**hutG (Formimidoylglutamase) in Staphylococcus aureus**

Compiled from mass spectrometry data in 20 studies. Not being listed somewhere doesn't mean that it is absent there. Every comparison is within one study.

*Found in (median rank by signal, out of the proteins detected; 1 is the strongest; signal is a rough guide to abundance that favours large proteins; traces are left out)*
cultured cells — rank 550 of 1400 (17 studies, middle half 420 to 680)

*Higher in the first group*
crizotinib (0.5x MIC, 2 h) vs untreated [S. aureus Newman cultured in TSB]: 1.9x (n=3)
A549 cell infection environment vs TSB medium [ciprofloxacin-resistant Staphylococcus aureus (strain NCTC 8325 background)]: 4.4x (n=3)
A549 cell infection environment vs TSB medium [ciprofloxacin-sensitive Staphylococcus aureus (strain NCTC 8325 background)]: 2.1x (n=3)
6 h vs 3 h of growth [cells of Staphylococcus aureus USA300 LAC grown in TSB]: 1.9x (n=4)
16 h vs 3 h of growth [cells of Staphylococcus aureus USA300 LAC grown in TSB]: 4.2x (n=4)
6 h vs 3 h of growth [secreted proteins from Staphylococcus aureus USA300 LAC cultures grown in TSB]: 2.2x (n=4)
16 h vs 3 h of growth [secreted proteins from Staphylococcus aureus USA300 LAC cultures grown in TSB]: 8.2x (n=4)

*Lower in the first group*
pknB deletion vs wild type [Staphylococcus aureus cultures exposed to acidic DMEM]: 1.7x (n=4)
monensin-resistant mutant 2 vs susceptible parent strain [Staphylococcus aureus USA300 JE2 strains grown in Mueller-Hinton broth]: 2.2x (n=2)
monensin-resistant mutant 4 vs susceptible parent strain [Staphylococcus aureus USA300 JE2 strains grown in Mueller-Hinton broth]: 2.2x (n=2)
6 µM L15 (5 h) vs DMSO [Staphylococcus aureus USA300 Lac (JE2) cells]: 2.3x (n=4)
growth in milk vs growth on BHI [Staphylococcus aureus JE2 (MRSA) cultures grown on agar]: 2.1x (n=5)
growth in milk vs growth on bovine serum [Staphylococcus aureus JE2 (MRSA) cultures grown on agar]: 1.9x (n=5)
TiO2 nanotube surface vs plain 3D-printed titanium surface [Staphylococcus aureus NCTC 8325 bacteria adhered to 3D-printed Ti-6Al-4V ELI surfaces for 8 h]: 1.6x (n=3)